PP_3104 – Uncharacterized protein, Pseudomonas putida

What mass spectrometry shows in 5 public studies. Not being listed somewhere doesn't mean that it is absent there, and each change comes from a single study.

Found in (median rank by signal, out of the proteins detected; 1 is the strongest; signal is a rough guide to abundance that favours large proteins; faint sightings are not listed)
• cultured cells  rank 1300 of 2100 (5 studies, 490 to 2100)

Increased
• Pseudomonas putida KT2440 cells; 50 uM PQQ vs DMSO, start-phase culture: 1.6x (n=4)

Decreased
• engineered Pseudomonas putida KT2440 strain grown in M9 minimal medium; L-malate added to D-alanine vs D-alanine alone: 1.5x (n=3)

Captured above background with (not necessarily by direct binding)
• Pseudomonas putida KT2440 cells labeled in situ and enriched on streptavidin; PQQ2 probe vs native PQQ: 3.2x (n=4)
• Pseudomonas putida KT2440 cells labeled in situ and enriched on streptavidin; PQQ4 probe vs native PQQ: 2.9x (n=4)